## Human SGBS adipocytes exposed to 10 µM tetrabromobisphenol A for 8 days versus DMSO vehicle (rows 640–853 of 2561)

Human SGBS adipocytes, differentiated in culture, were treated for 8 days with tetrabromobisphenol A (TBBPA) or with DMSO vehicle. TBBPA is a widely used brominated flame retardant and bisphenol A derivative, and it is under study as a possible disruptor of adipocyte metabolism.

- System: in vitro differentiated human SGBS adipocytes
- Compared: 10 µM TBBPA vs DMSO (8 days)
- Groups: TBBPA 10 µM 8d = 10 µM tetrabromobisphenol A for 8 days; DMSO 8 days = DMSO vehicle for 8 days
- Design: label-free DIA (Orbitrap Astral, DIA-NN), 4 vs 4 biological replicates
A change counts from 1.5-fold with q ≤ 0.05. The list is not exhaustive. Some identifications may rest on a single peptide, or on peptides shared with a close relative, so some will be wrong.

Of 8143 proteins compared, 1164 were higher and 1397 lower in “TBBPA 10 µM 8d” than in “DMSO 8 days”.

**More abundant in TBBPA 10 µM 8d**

| Symbol | Accession | Name | Fold | Replicates agreeing | q |
| --- | --- | --- | --- | --- | --- |
| BACH1 | O14867 | Transcription regulator protein BACH1 | 2.4-fold | 4/4 | 0.0007 |
| ARL6IP1 | Q15041 | ADP-ribosylation factor-like protein 6-interacting protein 1 | 2.4-fold | 4/4 | 3e-05 |
| LITAF | Q99732 | Lipopolysaccharide-induced tumor necrosis factor-alpha factor | 2.4-fold | 4/4 | 1e-05 |
| DKK1 | O94907 | Dickkopf-related protein 1 | 2.4-fold | 4/4 | 4e-05 |
| NFIB | O00712 | Nuclear factor 1 B-type | 2.4-fold | 4/4 | 5e-05 |
| CRYBG1 | Q9Y4K1 | Beta/gamma crystallin domain-containing protein 1 | 2.4-fold | 4/4 | 1e-07 |
| GALNT7 | Q86SF2 | N-acetylgalactosaminyltransferase 7 | 2.4-fold | 4/4 | 4e-06 |
| CPT1A | P50416 | Carnitine O-palmitoyltransferase 1, liver isoform | 2.4-fold | 4/4 | 5e-06 |
| TMEM254 | Q8TBM7 | Transmembrane protein 254 | 2.4-fold | 4/4 | 0.0002 |
| P2RX4 | Q99571 | P2X purinoceptor 4 | 2.4-fold | 4/4 | 0.005 |
| BRIX1 | Q8TDN6 | Ribosome biogenesis protein BRX1 homolog | 2.4-fold | 4/4 | 7e-07 |
| GK | P32189 | Glycerol kinase | 2.4-fold | 4/4 | 5e-06 |
| SSR4 | P51571 | Translocon-associated protein subunit delta | 2.4-fold | 4/4 | 3e-06 |
| SERPINB8 | P50452 | Serpin B8 | 2.4-fold | 4/4 | 1e-05 |
| CMSS1 | Q9BQ75 | Protein CMSS1 | 2.4-fold | 4/4 | 6e-06 |
| YRDC | Q86U90 | Threonylcarbamoyl-AMP synthase | 2.4-fold | 4/4 | 1e-05 |
| WDR25 | Q64LD2 | WD repeat-containing protein 25 | 2.4-fold | 4/4 | 0.0002 |
| SPCS3 | P61009 | Signal peptidase complex subunit 3 | 2.4-fold | 4/4 | 1e-06 |
| NES | P48681 | Nestin | 2.4-fold | 4/4 | 3e-05 |
| SH2D4A | Q9H788 | SH2 domain-containing protein 4A | 2.4-fold | 4/4 | 1e-06 |
| NFXL1 | Q6ZNB6 | NF-X1-type zinc finger protein NFXL1 | 2.4-fold | 4/4 | 3e-05 |
| NT5E | P21589 | 5'-nucleotidase | 2.4-fold | 4/4 | 4e-06 |
| RAB3IL1 | Q8TBN0 | Guanine nucleotide exchange factor for Rab-3A | 2.4-fold | 4/4 | 7e-05 |
| ITGA1 | P56199 | Integrin alpha-1 | 2.4-fold | 4/4 | 8e-07 |
| SESN2 | P58004 | Sestrin-2 | 2.4-fold | 4/4 | 3e-06 |
| GINM1 | Q9NU53 | Glycoprotein integral membrane protein 1 | 2.4-fold | 4/4 | 0.0002 |
| SLC25A28 | Q96A46 | Mitoferrin-2 | 2.4-fold | 4/4 | 0.003 |
| AKT3 | Q9Y243 | RAC-gamma serine/threonine-protein kinase | 2.4-fold | 4/4 | 4e-05 |
| KDELR2 | P33947 | ER lumen protein-retaining receptor 2 | 2.4-fold | 4/4 | 0.0001 |
| TVP23B | Q9NYZ1 | Golgi apparatus membrane protein TVP23 homolog B | 2.4-fold | 4/4 | 9e-05 |
| THBS2 | P35442 | Thrombospondin-2 | 2.4-fold | 4/4 | 6e-05 |
| RSL1D1 | O76021 | Ribosomal L1 domain-containing protein 1 | 2.4-fold | 4/4 | 3e-07 |
| BST1 | Q10588 | ADP-ribosyl cyclase/cyclic ADP-ribose hydrolase 2 | 2.4-fold | 4/4 | 3e-05 |
| PTTG1IP | P53801 | Pituitary tumor-transforming gene 1 protein-interacting protein | 2.4-fold | 4/4 | 2e-05 |
| LHFPL2 | Q6ZUX7 | LHFPL tetraspan subfamily member 2 protein | 2.4-fold | 4/4 | 2e-05 |
| TMEM18 | Q96B42 | Transmembrane protein 18 | 2.4-fold | 4/4 | 0.05 |
| IGFBP3 | P17936 | Insulin-like growth factor-binding protein 3 | 2.4-fold | 4/4 | 4e-06 |
| PLEKHF1 | Q96S99 | Pleckstrin homology domain-containing family F member 1 | 2.4-fold | 4/4 | 0.0001 |
| EIF4EBP1 | Q13541 | Eukaryotic translation initiation factor 4E-binding protein 1 | 2.4-fold | 4/4 | 0.009 |
| SELENOS | Q9BQE4 | Selenoprotein S | 2.4-fold | 4/4 | 0.001 |
| MTHFD1L | Q6UB35 | Monofunctional C1-tetrahydrofolate synthase, mitochondrial | 2.4-fold | 4/4 | 7e-08 |
| LEPROTL1 | O95214 | Leptin receptor overlapping transcript-like 1 | 2.4-fold | 4/4 | 0.001 |
| TPBG | Q13641 | Trophoblast glycoprotein | 2.4-fold | 4/4 | 3e-06 |
| TXNRD1 | Q16881 | Thioredoxin reductase 1, cytoplasmic | 2.4-fold | 4/4 | 3e-06 |
| OSBPL3 | Q9H4L5 | Oxysterol-binding protein-related protein 3 | 2.4-fold | 4/4 | 9e-06 |
| NAT14 | Q8WUY8 | Probable N-acetyltransferase 14 | 2.3-fold | 4/4 | 6e-05 |
| TNFRSF12A | Q9NP84 | Tumor necrosis factor receptor superfamily member 12A | 2.3-fold | 4/4 | 0.0003 |
| CLSTN1 | O94985 | Calsyntenin-1 | 2.3-fold | 4/4 | 0.004 |
| R3HDM4 | Q96D70 | R3H domain-containing protein 4 | 2.3-fold | 4/4 | 0.001 |
| PRRC1 | Q96M27 | Protein PRRC1 | 2.3-fold | 4/4 | 1e-07 |
| CMTM6 | Q9NX76 | CKLF-like MARVEL transmembrane domain-containing protein 6 | 2.3-fold | 4/4 | 0.0008 |
| TNFAIP3 | P21580 | Tumor necrosis factor alpha-induced protein 3 | 2.3-fold | 4/4 | 4e-05 |
| RAB20 | Q9NX57 | Ras-related protein Rab-20 | 2.3-fold | 4/4 | 0.0003 |
| MEST | Q5EB52 | Mesoderm-specific transcript homolog protein | 2.3-fold | 4/4 | 9e-07 |
| PTER | Q96BW5 | N-acetyltaurine hydrolase | 2.3-fold | 4/4 | 2e-07 |
| CLK4 | Q9HAZ1 | Dual specificity protein kinase CLK4 | 2.3-fold | 3/3 | 0.01 |
| HSD11B1 | P28845 | 11-beta-hydroxysteroid dehydrogenase 1 | 2.3-fold | 4/4 | 4e-06 |
| DTNBP1 | Q96EV8 | Dysbindin | 2.3-fold | 4/4 | 0.0002 |
| PCBD1 | P61457 | Pterin-4-alpha-carbinolamine dehydratase | 2.3-fold | 4/4 | 0.0002 |
| TENM4 | Q6N022 | Teneurin-4 | 2.3-fold | 4/4 | 4e-07 |
| ANPEP | P15144 | Aminopeptidase N | 2.3-fold | 4/4 | 4e-06 |
| ASNS | P08243 | Asparagine synthetase [glutamine-hydrolyzing] | 2.3-fold | 4/4 | 6e-05 |
| GDPD1 | Q8N9F7 | Lysophospholipase D GDPD1 | 2.3-fold | 4/4 | 0.006 |
| TXN | P10599 | Thioredoxin | 2.3-fold | 4/4 | 0.0001 |
| OBI1 | Q5W0B1 | ORC ubiquitin ligase 1 | 2.3-fold | 4/4 | 0.001 |
| ANXA3 | P12429 | Annexin A3 | 2.3-fold | 4/4 | 1e-05 |
| CMTM3 | Q96MX0 | CKLF-like MARVEL transmembrane domain-containing protein 3 | 2.3-fold | 4/4 | 0.0003 |
| GARS1 | P41250 | Glycine--tRNA ligase | 2.3-fold | 4/4 | 1e-07 |
| SARM1 | Q6SZW1 | NAD(+) hydrolase SARM1 | 2.3-fold | 4/4 | 0.0002 |
| ARHGAP26 | Q9UNA1 | Rho GTPase-activating protein 26 | 2.3-fold | 4/4 | 0.0003 |
| RBP1 | P09455 | Retinol-binding protein 1 | 2.3-fold | 4/4 | 0.0001 |
| WSB2 | Q9NYS7 | WD repeat and SOCS box-containing protein 2 | 2.3-fold | 4/4 | 0.007 |
| SLC16A1 | P53985 | Monocarboxylate transporter 1 | 2.3-fold | 4/4 | 3e-06 |
| SLC35A3 | Q9Y2D2 | UDP-N-acetylglucosamine transporter | 2.3-fold | 4/4 | 0.0002 |
| BCL2L1 | Q07817 | Bcl-2-like protein 1 | 2.3-fold | 4/4 | 0.0004 |
| DPAGT1 | Q9H3H5 | UDP-N-acetylglucosamine--dolichyl-phosphate N-acetylglucosaminephosphotransferase | 2.3-fold | 4/4 | 1e-05 |
| CYP4F12 | Q9HCS2 | Cytochrome P450 4F12 | 2.3-fold | 4/4 | 0.0004 |
| SIAH1 | Q8IUQ4 | E3 ubiquitin-protein ligase SIAH1 | 2.3-fold | 4/4 | 0.007 |
| DPM3 | Q9P2X0 | Dolichol-phosphate mannosyltransferase subunit 3 | 2.3-fold | 4/4 | 0.0004 |
| DDR2 | Q16832 | Discoidin domain-containing receptor 2 | 2.3-fold | 4/4 | 4e-07 |
| AK5 | Q9Y6K8 | Adenylate kinase isoenzyme 5 | 2.3-fold | 4/4 | 6e-05 |
| SRPRA | P08240 | Signal recognition particle receptor subunit alpha | 2.2-fold | 4/4 | 7e-08 |
| GCLM | P48507 | Glutamate--cysteine ligase regulatory subunit | 2.2-fold | 4/4 | 7e-06 |
| CANX | P27824 | Calnexin | 2.2-fold | 4/4 | 5e-08 |
| LMTK2 | Q8IWU2 | Serine/threonine-protein kinase LMTK2 | 2.2-fold | 4/4 | 0.0005 |
| SERPINE2 | P07093 | Glia-derived nexin | 2.2-fold | 4/4 | 5e-06 |
| NSMAF | Q92636 | Protein FAN | 2.2-fold | 4/4 | 8e-07 |
| IMP4 | Q96G21 | U3 small nucleolar ribonucleoprotein protein IMP4 | 2.2-fold | 4/4 | 0.0002 |
| XPNPEP2 | O43895 | Xaa-Pro aminopeptidase 2 | 2.2-fold | 4/4 | 0.0004 |
| DDX60L | Q5H9U9 | Probable ATP-dependent RNA helicase DDX60-like | 2.2-fold | 4/4 | 0.007 |
| RIDA | P52758 | 2-iminobutanoate/2-iminopropanoate deaminase | 2.2-fold | 4/4 | 4e-06 |
| NAMPT | P43490 | Nicotinamide phosphoribosyltransferase | 2.2-fold | 4/4 | 7e-07 |
| PSAT1 | Q9Y617 | Phosphoserine aminotransferase | 2.2-fold | 4/4 | 8e-08 |
| MLXIP | Q9HAP2 | MLX-interacting protein | 2.2-fold | 3/3 | 0.01 |
| CDH13 | P55290 | Cadherin-13 | 2.2-fold | 4/4 | 2e-05 |
| MIEN1 | Q9BRT3 | Migration and invasion enhancer 1 | 2.2-fold | 4/4 | 0.02 |
| CFAP36 | Q96G28 | Cilia- and flagella-associated protein 36 | 2.2-fold | 4/4 | 2e-06 |
| TBPL1 | P62380 | TATA box-binding protein-like 1 | 2.2-fold | 4/4 | 0.003 |
| CPEB4 | Q17RY0 | Cytoplasmic polyadenylation element-binding protein 4 | 2.2-fold | 4/4 | 9e-05 |
| CARHSP1 | Q9Y2V2 | Calcium-regulated heat-stable protein 1 | 2.2-fold | 4/4 | 5e-05 |
| TCEA1 | P23193 | Transcription elongation factor A protein 1 | 2.2-fold | 4/4 | 1e-07 |
| PHGDH | O43175 | D-3-phosphoglycerate dehydrogenase | 2.2-fold | 4/4 | 6e-07 |
| SMURF2 | Q9HAU4 | E3 ubiquitin-protein ligase SMURF2 | 2.2-fold | 4/4 | 1e-05 |
| RAP2B | P61225 | Ras-related protein Rap-2b | 2.2-fold | 4/4 | 9e-06 |
| BET1 | O15155 | BET1 homolog | 2.2-fold | 4/4 | 1e-05 |
| DPYSL3 | Q14195 | Dihydropyrimidinase-related protein 3 | 2.2-fold | 4/4 | 1e-05 |
| ITGB3 | P05106 | Integrin beta-3 | 2.2-fold | 4/4 | 0.0002 |

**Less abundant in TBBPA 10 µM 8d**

| Gene | Protein id | Name | Fold | Replicates agreeing | q |
| --- | --- | --- | --- | --- | --- |
| MRPL27 | Q9P0M9 | Large ribosomal subunit protein bL27m | 2.8-fold | 4/4 | 4e-07 |
| MRPL4 | Q9BYD3 | Large ribosomal subunit protein uL4m | 2.8-fold | 4/4 | 3e-07 |
| EPB41L1 | Q9H4G0 | Band 4.1-like protein 1 | 2.8-fold | 4/4 | 1e-07 |
| WBP2 | Q969T9 | WW domain-binding protein 2 | 2.8-fold | 4/4 | 9e-06 |
| MBTPS2 | O43462 | Membrane-bound transcription factor site-2 protease | 2.8-fold | 3/3 | 0.003 |
| HDAC11 | Q96DB2 | Histone deacetylase 11 | 2.8-fold | 3/3 | 0.002 |
| LYNX1 | P0DP58 | Ly-6/neurotoxin-like protein 1 | 2.7-fold | 4/4 | 0.001 |
| TUBA1A | Q71U36 | Tubulin alpha-1A chain | 2.7-fold | 4/4 | 0.001 |
| SLC5A6 | Q9Y289 | Sodium-dependent multivitamin transporter | 2.7-fold | 4/4 | 8e-06 |
| LRPAP1 | P30533 | Alpha-2-macroglobulin receptor-associated protein | 2.7-fold | 4/4 | 2e-07 |
| MAP3K6 | O95382 | Mitogen-activated protein kinase kinase kinase 6 | 2.7-fold | 4/4 | 2e-05 |
| NPR3 | P17342 | Atrial natriuretic peptide receptor 3 | 2.7-fold | 2/2 | 0.002 |
| PTK2B | Q14289 | Protein-tyrosine kinase 2-beta | 2.7-fold | 4/4 | 1e-07 |
| FITM2 | Q8N6M3 | Acyl-coenzyme A diphosphatase FITM2 | 2.7-fold | 4/4 | 8e-07 |
| AMBRA1 | Q9C0C7 | Activating molecule in BECN1-regulated autophagy protein 1 | 2.7-fold | 4/4 | 9e-05 |
| FOXO3 | O43524 | Forkhead box protein O3 | 2.7-fold | 4/4 | 4e-06 |
| ALG3 | Q92685 | Dol-P-Man:Man(5)GlcNAc(2)-PP-Dol alpha-1,3-mannosyltransferase | 2.7-fold | 4/4 | 2e-05 |
| PRKX | P51817 | cAMP-dependent protein kinase catalytic subunit PRKX | 2.7-fold | 4/4 | 1e-05 |
| KLHDC8B | Q8IXV7 | Kelch domain-containing protein 8B | 2.7-fold | 4/4 | 4e-06 |
| MLF2 | Q15773 | Myeloid leukemia factor 2 | 2.7-fold | 4/4 | 7e-06 |
| MRPL11 | Q9Y3B7 | Large ribosomal subunit protein uL11m | 2.7-fold | 4/4 | 2e-07 |
| COLGALT1 | Q8NBJ5 | Procollagen galactosyltransferase 1 | 2.7-fold | 4/4 | 3e-08 |
| ATP13A3 | Q9H7F0 | Polyamine-transporting ATPase 13A3 | 2.7-fold | 2/2 | 0.0001 |
| PTDSS1 | P48651 | Phosphatidylserine synthase 1 | 2.7-fold | 4/4 | 2e-05 |
| ARNT | P27540 | Aryl hydrocarbon receptor nuclear translocator | 2.7-fold | 2/2 | 0.0004 |
| RILP | Q96NA2 | Rab-interacting lysosomal protein | 2.7-fold | 4/4 | 1e-06 |
| TCAF1 | Q9Y4C2 | TRPM8 channel-associated factor 1 | 2.7-fold | 4/4 | 1e-06 |
| ADCY6 | O43306 | Adenylate cyclase type 6 | 2.7-fold | 4/4 | 6e-06 |
| AMPH | P49418 | Amphiphysin | 2.7-fold | 4/4 | 5e-06 |
| CCDC9B | Q6ZUT6 | Coiled-coil domain-containing protein 9B | 2.7-fold | 4/4 | 9e-05 |
| PIGQ | Q9BRB3 | Phosphatidylinositol N-acetylglucosaminyltransferase subunit Q | 2.7-fold | 4/4 | 7e-07 |
| ENTREP3 | P81408 | Protein ENTREP3 | 2.7-fold | 4/4 | 0.0002 |
| OCIAD2 | Q56VL3 | OCIA domain-containing protein 2 | 2.7-fold | 4/4 | 1e-05 |
| COQ10A | Q96MF6 | Coenzyme Q-binding protein COQ10 homolog A, mitochondrial | 2.7-fold | 4/4 | 0.001 |
| CDK5RAP1 | Q96SZ6 | Mitochondrial tRNA methylthiotransferase CDK5RAP1 | 2.7-fold | 4/4 | 0.0001 |
| ACHE | P22303 | Acetylcholinesterase | 2.7-fold | 4/4 | 2e-06 |
| ENTPD6 | O75354 | Ectonucleoside triphosphate diphosphohydrolase 6 | 2.6-fold | 4/4 | 0.0001 |
| TMEM187 | Q14656 | Transmembrane protein 187 | 2.6-fold | 2/2 | 0.0001 |
| NR1H3 | Q13133 | Oxysterols receptor LXR-alpha | 2.6-fold | 4/4 | 5e-05 |
| AGPAT3 | Q9NRZ7 | 1-acyl-sn-glycerol-3-phosphate acyltransferase gamma | 2.6-fold | 4/4 | 6e-07 |
| GFM2 | Q969S9 | Ribosome-releasing factor 2, mitochondrial | 2.6-fold | 4/4 | 4e-07 |
| BCL7B | Q9BQE9 | B-cell CLL/lymphoma 7 protein family member B | 2.6-fold | 2/2 | 0.008 |
| C1RL | Q9NZP8 | Complement C1r subcomponent-like protein | 2.6-fold | 3/3 | 0.0004 |
| BLTP1 | Q2LD37 | Bridge-like lipid transfer protein family member 1 | 2.6-fold | 4/4 | 1e-07 |
| HMGCS1 | Q01581 | Hydroxymethylglutaryl-CoA synthase, cytoplasmic | 2.6-fold | 4/4 | 3e-07 |
| COQ8B | Q96D53 | Atypical kinase COQ8B, mitochondrial | 2.6-fold | 4/4 | 5e-05 |
| ADIPOR1 | Q96A54 | Adiponectin receptor protein 1 | 2.6-fold | 4/4 | 0.001 |
| ACSL5 | Q9ULC5 | Long-chain-fatty-acid--CoA ligase 5 | 2.6-fold | 4/4 | 1e-06 |
| ZHX3 | Q9H4I2 | Zinc fingers and homeoboxes protein 3 | 2.6-fold | 4/4 | 6e-06 |
| RFX5 | P48382 | DNA-binding protein RFX5 | 2.6-fold | 3/3 | 0.0002 |
| TNK2 | Q07912 | Activated CDC42 kinase 1 | 2.6-fold | 4/4 | 1e-05 |
| KIAA1217 | Q5T5P2 | Sickle tail protein homolog | 2.6-fold | 4/4 | 1e-07 |
| FLYWCH2 | Q96CP2 | FLYWCH family member 2 | 2.6-fold | 4/4 | 5e-06 |
| MRPL41 | Q8IXM3 | Large ribosomal subunit protein mL41 | 2.6-fold | 4/4 | 4e-06 |
| FUT11 | Q495W5 | GDP-fucose protein O-fucosyltransferase 4 | 2.6-fold | 4/4 | 1e-06 |
| CD248 | Q9HCU0 | Endosialin | 2.6-fold | 4/4 | 2e-06 |
| COL5A1 | P20908 | Collagen alpha-1(V) chain | 2.6-fold | 4/4 | 9e-08 |
| MDFIC | Q9P1T7 | MyoD family inhibitor domain-containing protein | 2.6-fold | 4/4 | 3e-05 |
| ZKSCAN1 | P17029 | Zinc finger protein with KRAB and SCAN domains 1 | 2.6-fold | 3/3 | 0.0008 |
| TFEB | P19484 | Transcription factor EB | 2.6-fold | 2/2 | 0.0006 |
| SESN1 | Q9Y6P5 | Sestrin-1 | 2.6-fold | 4/4 | 6e-06 |
| CASP6 | P55212 | Caspase-6 | 2.6-fold | 4/4 | 4e-07 |
| SUGP2 | Q8IX01 | SURP and G-patch domain-containing protein 2 | 2.6-fold | 4/4 | 2e-06 |
| TM9SF1 | O15321 | Transmembrane 9 superfamily member 1 | 2.6-fold | 4/4 | 6e-06 |
| LIPA | P38571 | Lysosomal acid lipase/cholesteryl ester hydrolase | 2.6-fold | 4/4 | 4e-07 |
| STAT3 | P40763 | Signal transducer and activator of transcription 3 | 2.6-fold | 4/4 | 8e-08 |
| MRPL2 | Q5T653 | Large ribosomal subunit protein uL2m | 2.6-fold | 4/4 | 2e-07 |
| PRMT7 | Q9NVM4 | Protein arginine N-methyltransferase 7 | 2.6-fold | 4/4 | 0.0001 |
| GBP2 | P32456 | Guanylate-binding protein 2 | 2.6-fold | 4/4 | 7e-08 |
| NRAC | Q8N912 | Nutritionally-regulated adipose and cardiac enriched protein homolog | 2.6-fold | 4/4 | 8e-05 |
| ALDH1L1 | O75891 | Cytosolic 10-formyltetrahydrofolate dehydrogenase | 2.5-fold | 4/4 | 1e-07 |
| NAT8L | Q8N9F0 | N-acetylaspartate synthetase | 2.5-fold | 4/4 | 1e-06 |
| SORT1 | Q99523 | Sortilin | 2.5-fold | 4/4 | 5e-07 |
| COL5A2 | P05997 | Collagen alpha-2(V) chain | 2.5-fold | 4/4 | 1e-06 |
| GXYLT2 | A0PJZ3 | Glucoside xylosyltransferase 2 | 2.5-fold | 4/4 | 0.0001 |
| RPUSD4 | Q96CM3 | Pseudouridylate synthase RPUSD4, mitochondrial | 2.5-fold | 4/4 | 6e-06 |
| DTX1 | Q86Y01 | E3 ubiquitin-protein ligase DTX1 | 2.5-fold | 4/4 | 3e-05 |
| SDC3 | O75056 | Syndecan-3 | 2.5-fold | 4/4 | 0.0002 |
| ANKRD13A | Q8IZ07 | Ankyrin repeat domain-containing protein 13A | 2.5-fold | 4/4 | 3e-06 |
| RALGAPA2 | Q2PPJ7 | Ral GTPase-activating protein subunit alpha-2 | 2.5-fold | 4/4 | 3e-06 |
| CRTC3 | Q6UUV7 | CREB-regulated transcription coactivator 3 | 2.5-fold | 4/4 | 5e-05 |
| HMCES | Q96FZ2 | Abasic site processing protein HMCES | 2.5-fold | 4/4 | 4e-05 |
| PTCD2 | Q8WV60 | Pentatricopeptide repeat-containing protein 2, mitochondrial | 2.5-fold | 2/2 | 3e-05 |
| MAPT | P10636 | Microtubule-associated protein tau | 2.5-fold | 4/4 | 1e-06 |
| TLR3 | O15455 | Toll-like receptor 3 | 2.5-fold | 4/4 | 2e-05 |
| ZNF24 | P17028 | Zinc finger protein 24 | 2.5-fold | 2/2 | 0.007 |
| TNS2 | Q63HR2 | Tensin-2 | 2.5-fold | 4/4 | 2e-06 |
| TSPAN2 | O60636 | Tetraspanin-2 | 2.5-fold | 4/4 | 0.03 |
| ZHX1 | Q9UKY1 | Zinc fingers and homeoboxes protein 1 | 2.5-fold | 4/4 | 7e-05 |
| PIK3CD | O00329 | Phosphatidylinositol 4,5-bisphosphate 3-kinase catalytic subunit delta isoform | 2.5-fold | 2/2 | 0.04 |
| AMOTL2 | Q9Y2J4 | Angiomotin-like protein 2 | 2.5-fold | 4/4 | 2e-05 |
| VPS9D1 | Q9Y2B5 | VPS9 domain-containing protein 1 | 2.5-fold | 4/4 | 0.0002 |
| TNS1 | Q9HBL0 | Tensin-1 | 2.5-fold | 4/4 | 2e-08 |
| MARCO | Q9UEW3 | Macrophage receptor MARCO | 2.5-fold | 4/4 | 4e-05 |
| LRP1 | Q07954 | Prolow-density lipoprotein receptor-related protein 1 | 2.5-fold | 4/4 | 3e-07 |
| TBC1D16 | Q8TBP0 | TBC1 domain family member 16 | 2.5-fold | 4/4 | 2e-05 |
| DPT | Q07507 | Dermatopontin | 2.5-fold | 2/2 | 0.0006 |
| MFAP3 | P55082 | Microfibril-associated glycoprotein 3 | 2.5-fold | 3/3 | 0.004 |
| MRPL30 | Q8TCC3 | Large ribosomal subunit protein uL30m | 2.5-fold | 4/4 | 4e-06 |
| COX19 | Q49B96 | Cytochrome c oxidase assembly protein COX19 | 2.5-fold | 4/4 | 0.0004 |
| NLGN2 | Q8NFZ4 | Neuroligin-2 | 2.5-fold | 2/2 | 0.03 |
| CAMP | P49913 | Cathelicidin antimicrobial peptide | 2.5-fold | 2/2 | 8e-05 |
| SMIM10L1 | P0DMW3 | Small integral membrane protein 10-like protein 1 | 2.5-fold | 3/3 | 0.0002 |
| DUSP22 | Q9NRW4 | Dual specificity protein phosphatase 22 | 2.5-fold | 4/4 | 0.0001 |
| MRPL44 | Q9H9J2 | Large ribosomal subunit protein mL44 | 2.5-fold | 4/4 | 6e-07 |
| TFB1M | Q8WVM0 | Dimethyladenosine transferase 1, mitochondrial | 2.5-fold | 4/4 | 1e-06 |
| SELENOO | Q9BVL4 | Protein adenylyltransferase SelO, mitochondrial | 2.5-fold | 4/4 | 5e-06 |